Title: PGM1 (Phosphoglucomutase 1) in Saccharomyces cerevisiae

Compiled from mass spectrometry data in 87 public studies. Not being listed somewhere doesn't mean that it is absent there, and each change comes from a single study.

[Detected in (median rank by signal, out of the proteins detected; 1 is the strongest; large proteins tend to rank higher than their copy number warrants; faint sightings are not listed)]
cultured cells: rank 650 of 3000 (78 studies, middle half 520 to 820)
meiotic cells: rank 1200 of 2600 (1 study)
colonies: rank 1400 of 2500 (1 study)

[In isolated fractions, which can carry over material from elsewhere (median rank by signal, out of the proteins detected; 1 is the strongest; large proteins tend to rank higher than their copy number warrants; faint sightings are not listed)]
cultured cells, soluble fraction: rank 340 of 2700 (3 studies, 320 to 650)
cultured cells, cytosol: rank 450 of 2600 (1 study)
cultured cells, insoluble fraction: rank 520 of 3300 (1 study)
cultured cells, nucleus: rank 700 of 3300 (1 study)
cultured cells, chromatin: rank 1300 of 4300 (2 studies, 1200 to 1300)

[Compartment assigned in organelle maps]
cytosol: yeast cells

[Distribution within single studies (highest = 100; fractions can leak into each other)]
fractions of cultured cells: whole 100, carbonate-washed membranes 54, ER membranes, Rtn1 immunoisolation 48, crude membranes 32
fractions of cultured cells: cytosol 100, 3,000 g pellet 24, 1,000 g pellet 22, 12,000 g pellet 20, down to 78,000 g pellet 5

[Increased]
soluble fraction of Saccharomyces cerevisiae cultures | 46 °C for 30 min vs 25 °C | 1.5-fold (n=3)
Saccharomyces cerevisiae cells | 42 °C for 60 min vs 25 °C, Hsf1-depleted Msn2/4-deleted cells | 2.1-fold (n=3)
Saccharomyces cerevisiae cells | 37 °C for 60 min vs 25 °C, Hsf1-depleted Msn2/4-deleted cells | 2.6-fold (n=3)
Saccharomyces cerevisiae cells | Hsf1 depletion with Msn2/Msn4 deletion vs wild type, at 37 °C for 60 min | 5.6-fold (n=3)

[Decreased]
glucose-limited chemostat cultures of Saccharomyces cerevisiae CEN.PK113-7D | two-compartment scale-down system with glucose gradients vs single well-mixed chemostat | 1.7-fold (n=18)
Saccharomyces cerevisiae cells | 37 °C for 60 min vs 25 °C, wild type | 2.3-fold (n=3)
Saccharomyces cerevisiae cells | ethanol vs glucose as carbon source, wild type | 1.6-fold (n=4)

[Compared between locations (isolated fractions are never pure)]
Saccharomyces cerevisiae cells expressing Elo3 bait grown in SCD complete medium | Elo3-isolated ER membranes vs whole cell lysate | 1.7-fold lower (n=3)
Saccharomyces cerevisiae cells expressing Rtn1 bait grown in SCD complete medium | Rtn1-isolated ER membranes vs whole cell lysate | 1.7-fold lower (n=3)

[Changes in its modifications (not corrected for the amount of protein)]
S120 phosphorylation (P33401): Saccharomyces cerevisiae cells grown in SD medium | 8 days of starvation vs exponential growth, both untreated | 2.5-fold lower (n=3)
S337 phosphorylation (P33401): Saccharomyces cerevisiae wild-type cells grown in synthetic dextrose complete medium | nitrogen starvation vs exponential growth, wild type | 1.9-fold lower (n=6)